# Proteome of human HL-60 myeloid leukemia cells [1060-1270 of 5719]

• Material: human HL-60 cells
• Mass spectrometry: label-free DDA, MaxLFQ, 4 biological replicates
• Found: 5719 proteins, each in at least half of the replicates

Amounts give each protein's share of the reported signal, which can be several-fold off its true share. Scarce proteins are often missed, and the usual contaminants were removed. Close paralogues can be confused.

gene	protein name	amount (%)
EIF3H	Eukaryotic translation initiation factor 3 subunit H	0.017
LIG1	DNA ligase 1	0.017
NUP54	Nucleoporin p54	0.017
SON	Protein SON	0.017
CSK	Tyrosine-protein kinase CSK	0.017
CMPK1	UMP-CMP kinase	0.017
EIF3J	Eukaryotic translation initiation factor 3 subunit J	0.017
ATP2A3	Sarcoplasmic/endoplasmic reticulum calcium ATPase 3	0.017
GNB4	Guanine nucleotide-binding protein subunit beta-4	0.017
SPTLC1	Serine palmitoyltransferase 1	0.017
STK10	Serine/threonine-protein kinase 10	0.017
BCAT1	Branched-chain-amino-acid aminotransferase, cytosolic	0.017
HMGN1	Non-histone chromosomal protein HMG-14	0.017
TBL1XR1	F-box-like/WD repeat-containing protein TBL1XR1	0.017
PRPF40A	Pre-mRNA-processing factor 40 homolog A	0.017
VWA8	von Willebrand factor A domain-containing protein 8	0.017
ACACA	Acetyl-CoA carboxylase 1	0.017
SEC23B	Protein transport protein Sec23B	0.017
MTX2	Metaxin-2	0.017
PCK2	Phosphoenolpyruvate carboxykinase [GTP], mitochondrial	0.017
FLII	Protein flightless-1 homolog	0.016
RPS28	Small ribosomal subunit protein eS28	0.016
RECQL	ATP-dependent DNA helicase Q1	0.016
GRWD1	Glutamate-rich WD repeat-containing protein 1	0.016
RBM8A	RNA-binding protein 8A	0.016
GSTK1	Glutathione S-transferase kappa 1	0.016
LRRC40	Leucine-rich repeat-containing protein 40	0.016
DNAJA3	DnaJ homolog subfamily A member 3, mitochondrial	0.016
ATP5PF	ATP synthase peripheral stalk subunit F6, mitochondrial	0.016
PSME3	Proteasome activator complex subunit 3	0.016
RNASEH2B	Ribonuclease H2 subunit B	0.016
GFPT1	Glutamine--fructose-6-phosphate aminotransferase [isomerizing] 1	0.016
ANXA4	Annexin A4	0.016
ACAA1	3-ketoacyl-CoA thiolase, peroxisomal	0.016
CSNK2A1/CSNK2A3	Casein kinase II subunit alpha	0.016
GALNT2	Polypeptide N-acetylgalactosaminyltransferase 2	0.016
PDCD5	Programmed cell death protein 5	0.016
MAPRE1	Microtubule-associated protein RP/EB family member 1	0.016
ELP1	Elongator complex protein 1	0.016
NAMPT	Nicotinamide phosphoribosyltransferase	0.016
HMGN5	High mobility group nucleosome-binding domain-containing protein 5	0.016
RAB2A	Ras-related protein Rab-2A	0.016
ACAD9	Complex I assembly factor ACAD9, mitochondrial	0.016
DDX24	ATP-dependent RNA helicase DDX24	0.016
GRSF1	G-rich sequence factor 1	0.016
TUBA4A	Tubulin alpha-4A chain	0.016
WDR43	WD repeat-containing protein 43	0.016
RBM4	RNA-binding protein 4	0.016
GSR	Glutathione reductase, mitochondrial	0.016
IKBIP	Inhibitor of nuclear factor kappa-B kinase-interacting protein	0.016
PPP2CA	Serine/threonine-protein phosphatase 2A catalytic subunit alpha isoform	0.016
RB1	Retinoblastoma-associated protein	0.016
NIPSNAP2	Protein NipSnap homolog 2	0.016
ARHGEF6	Rho guanine nucleotide exchange factor 6	0.016
NOL6	Nucleolar protein 6	0.016
ALDH9A1	4-trimethylaminobutyraldehyde dehydrogenase	0.016
MTPN	Myotrophin	0.016
SF3B5	Splicing factor 3B subunit 5	0.016
MRPS9	Small ribosomal subunit protein uS9m	0.016
LGALS9	Galectin-9	0.016
ROCK1	Rho-associated protein kinase 1	0.016
ARHGAP4	Rho GTPase-activating protein 4	0.016
SCAMP3	Secretory carrier-associated membrane protein 3	0.016
TBCB	Tubulin-folding cofactor B	0.016
DDX39A	ATP-dependent RNA helicase DDX39A	0.016
POLR1A	DNA-directed RNA polymerase I subunit RPA1	0.016
ILVBL	2-hydroxyacyl-CoA lyase 2	0.016
LCLAT1	Lysocardiolipin acyltransferase 1	0.016
PSMD8	26S proteasome non-ATPase regulatory subunit 8	0.016
DCTN1	Dynactin subunit 1	0.016
FUBP3	Far upstream element-binding protein 3	0.016
UCHL5	Ubiquitin carboxyl-terminal hydrolase	0.016
SART3	Spliceosome associated factor 3, U4/U6 recycling protein	0.016
NDUFAF4	NADH dehydrogenase [ubiquinone] 1 alpha subcomplex assembly factor 4	0.016
ATP13A1	Endoplasmic reticulum transmembrane helix translocase	0.016
ATXN2L	Ataxin-2-like protein	0.016
SEC13	Protein SEC13 homolog	0.015
RRBP1	Ribosome-binding protein 1	0.015
SNRPB2	U2 small nuclear ribonucleoprotein B''	0.015
DHCR24	Delta(24)-sterol reductase	0.015
POLR2H	DNA-directed RNA polymerases I, II, and III subunit RPABC3	0.015
LASP1	LIM and SH3 domain protein 1	0.015
APEH	Acylamino-acid-releasing enzyme	0.015
MAT2B	Methionine adenosyltransferase 2 subunit beta	0.015
NDUFAB1	Acyl carrier protein, mitochondrial	0.015
GNG5	Guanine nucleotide-binding protein G(I)/G(S)/G(O) subunit gamma-5	0.015
FLNB	Filamin-B	0.015
PYCARD	Apoptosis-associated speck-like protein containing a CARD	0.015
ARHGAP45	Rho GTPase-activating protein 45	0.015
ERMP1	Endoplasmic reticulum metallopeptidase 1	0.015
TCEA1	Transcription elongation factor A protein 1	0.015
DNAJC8	DnaJ homolog subfamily C member 8	0.015
SEPTIN9	Septin-9	0.015
GMFG	Glia maturation factor gamma	0.015
FKBP1A	Peptidyl-prolyl cis-trans isomerase FKBP1A	0.015
RRP1B	Ribosomal RNA processing protein 1 homolog B	0.015
RAB6A	Ras-related protein Rab-6A	0.015
COX7C	Cytochrome c oxidase subunit 7C, mitochondrial	0.015
SUCLG2	Succinate--CoA ligase [GDP-forming] subunit beta, mitochondrial	0.015
SEPTIN6	Septin-6	0.015
MRPS27	Small ribosomal subunit protein mS27	0.015
PFKP	ATP-dependent 6-phosphofructokinase, platelet type	0.015
TRMT112	Multifunctional methyltransferase subunit TRM112-like protein	0.015
P3H1	Prolyl 3-hydroxylase 1	0.015
CPSF2	Cleavage and polyadenylation specificity factor subunit 2	0.015
DRG1	Developmentally-regulated GTP-binding protein 1	0.015
WDR3	WD repeat-containing protein 3	0.015
TYMS	Thymidylate synthase	0.015
NOC3L	Nucleolar complex protein 3 homolog	0.015
MYO1F	Unconventional myosin-If	0.015
SPN	Leukosialin	0.015
SYMPK	Symplekin	0.015
RRP1	Ribosomal RNA processing protein 1 homolog A	0.015
SAFB2	Scaffold attachment factor B2	0.015
PPAT	Amidophosphoribosyltransferase	0.015
SMU1	WD40 repeat-containing protein SMU1	0.015
OTUB1	Ubiquitin thioesterase OTUB1	0.015
MRPS2	Small ribosomal subunit protein uS2m	0.015
ARMC6	Armadillo repeat-containing protein 6	0.015
PM20D2	Xaa-Arg dipeptidase	0.015
PDCD4	Programmed cell death protein 4	0.015
PRPF4	U4/U6 small nuclear ribonucleoprotein Prp4	0.015
SH3BGRL3	SH3 domain-binding glutamic acid-rich-like protein 3	0.015
DAD1	Dolichyl-diphosphooligosaccharide--protein glycosyltransferase subunit DAD1	0.015
MRPS22	Small ribosomal subunit protein mS22	0.015
USP39	Ubiquitin carboxyl-terminal hydrolase 39	0.015
MRPL39	Large ribosomal subunit protein mL39	0.015
SEC62	Translocation protein SEC62	0.015
HMGCS1	Hydroxymethylglutaryl-CoA synthase, cytoplasmic	0.015
TST	Thiosulfate sulfurtransferase	0.015
SPCS3	Signal peptidase complex subunit 3	0.015
EBNA1BP2	Probable rRNA-processing protein EBP2	0.015
PDHX	Pyruvate dehydrogenase protein X component, mitochondrial	0.015
LACTB2	Endoribonuclease LACTB2	0.015
XRN2	5'-3' exoribonuclease 2	0.015
THOP1	Thimet oligopeptidase	0.015
NMD3	60S ribosomal export protein NMD3	0.015
PWP2	Periodic tryptophan protein 2 homolog	0.015
NSFL1C	NSFL1 cofactor p47	0.015
ELOC	Elongin-C	0.015
FAM120A	Constitutive coactivator of PPAR-gamma-like protein 1	0.015
DYNC1LI1	Cytoplasmic dynein 1 light intermediate chain 1	0.015
CNP	2',3'-cyclic-nucleotide 3'-phosphodiesterase	0.015
APRT	Adenine phosphoribosyltransferase	0.015
DNAJB1	DnaJ homolog subfamily B member 1	0.015
FTH1	Ferritin heavy chain	0.014
PPP3CA	Protein phosphatase 3 catalytic subunit alpha	0.014
DHRS7	Dehydrogenase/reductase SDR family member 7	0.014
HACD3	Very-long-chain (3R)-3-hydroxyacyl-CoA dehydratase 3	0.014
TAF15	TATA-binding protein-associated factor 2N	0.014
BLMH	Bleomycin hydrolase	0.014
OGT	UDP-N-acetylglucosamine--peptide N-acetylglucosaminyltransferase 110 kDa subunit	0.014
LRRFIP1	Leucine-rich repeat flightless-interacting protein 1	0.014
PDCD6	Programmed cell death protein 6	0.014
ATAD1	Outer mitochondrial transmembrane helix translocase	0.014
PRKAR1A	cAMP-dependent protein kinase type I-alpha regulatory subunit	0.014
SF3A2	Splicing factor 3A subunit 2	0.014
ATP5IF1	ATPase inhibitor, mitochondrial	0.014
NDUFA4	Cytochrome c oxidase subunit NDUFA4	0.014
SEC22B	Vesicle-trafficking protein SEC22b	0.014
NAA10	N-alpha-acetyltransferase 10	0.014
CLNS1A	Methylosome subunit pICln	0.014
NXT2	NTF2-related export protein 2	0.014
DDX47	Probable ATP-dependent RNA helicase DDX47	0.014
FKBP2	Peptidyl-prolyl cis-trans isomerase FKBP2	0.014
H2AC21	Histone H2A type 2-B	0.014
RPA1	Replication protein A 70 kDa DNA-binding subunit	0.014
RIF1	Telomere-associated protein RIF1	0.014
STAT3	Signal transducer and activator of transcription 3	0.014
NDUFB11	NADH dehydrogenase [ubiquinone] 1 beta subcomplex subunit 11, mitochondrial	0.014
SUPT5H	Transcription elongation factor SPT5	0.014
MBNL1	Muscleblind-like protein 1	0.014
KIF11	Kinesin-like protein KIF11	0.014
TMX2	Thioredoxin-related transmembrane protein 2	0.014
STMN2	Stathmin-2	0.014
NDUFV3	NADH dehydrogenase [ubiquinone] flavoprotein 3, mitochondrial	0.014
APP	Amyloid-beta precursor protein	0.014
PPP5C	Serine/threonine-protein phosphatase 5	0.014
SERPINB8	Serpin B8	0.014
HARS1	Histidine--tRNA ligase, cytoplasmic	0.014
BTF3L4	Transcription factor BTF3 homolog 4	0.014
IMPDH1	Inosine-5'-monophosphate dehydrogenase 1	0.014
SCARB1	Scavenger receptor class B member 1	0.014
TMEM214	Transmembrane protein 214	0.014
IRF2BP2	Interferon regulatory factor 2-binding protein 2	0.014
IQGAP2	Ras GTPase-activating-like protein IQGAP2	0.014
SORL1	Sortilin-related receptor	0.014
POLRMT	DNA-directed RNA polymerase, mitochondrial	0.014
DAP3	Small ribosomal subunit protein mS29	0.014
KDM1A	Lysine-specific histone demethylase 1A	0.014
SMARCD2	SWI/SNF-related matrix-associated actin-dependent regulator of chromatin subfamily D member 2	0.014
PHF5A	PHD finger-like domain-containing protein 5A	0.014
LUC7L3	Luc7-like protein 3	0.014
SLC25A1	Tricarboxylate transport protein, mitochondrial	0.014
FKBP5	Peptidyl-prolyl cis-trans isomerase FKBP5	0.014
CYRIB	CYFIP-related Rac1 interactor B	0.014
SMS	Spermine synthase	0.014
KPNA4	Importin subunit alpha-3	0.014
EEF1E1	Eukaryotic translation elongation factor 1 epsilon-1	0.014
PSMB5	Proteasome subunit beta type-5	0.014
RO60	RNA-binding protein RO60	0.014
ATP2B4	Plasma membrane calcium-transporting ATPase 4	0.014
MRPL13	Large ribosomal subunit protein uL13m	0.014
ASNS	Asparagine synthetase [glutamine-hydrolyzing]	0.014
NUP188	Nucleoporin NUP188	0.014
ACOT7	Cytosolic acyl coenzyme A thioester hydrolase	0.014
DAZAP1	DAZ-associated protein 1	0.014
PML	Protein PML	0.014
U2SURP	U2 snRNP-associated SURP motif-containing protein	0.013
NUP62	Nuclear pore glycoprotein p62	0.013
TTI1	TELO2-interacting protein 1 homolog	0.013